**Chlorocebus sabaeus LZIC, Leucine zipper and CTNNBIP1 domain containing**

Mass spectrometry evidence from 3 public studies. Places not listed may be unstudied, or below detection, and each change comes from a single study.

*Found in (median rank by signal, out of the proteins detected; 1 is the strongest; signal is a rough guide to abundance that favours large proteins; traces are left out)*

COS-7 cells [rank 3500 of 7900 (1 study)]
Vero E6 cells [rank 3400 of 5100 (2 studies, 2700 to 4100)]
Vero E6 cells (Chlorocebus sabaeus with Severe acute respiratory syndrome coronavirus 2) [rank 3900 of 6100 (1 study)]